# A8K6D4, NAD kinase in Homo sapiens

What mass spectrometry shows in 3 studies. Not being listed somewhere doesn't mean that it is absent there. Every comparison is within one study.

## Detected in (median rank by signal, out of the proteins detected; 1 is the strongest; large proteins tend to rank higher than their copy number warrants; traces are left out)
  AML cells: no. 2900 of 5700 (1 study)
  T2 cells: no. 3100 of 4700 (1 study)
  PC-3 cells: no. 5000 of 7500 (1 study)
  HepG2 cells: no. 5200 of 7800 (1 study)
  HEK293 cells: no. 5700 of 8200 (1 study)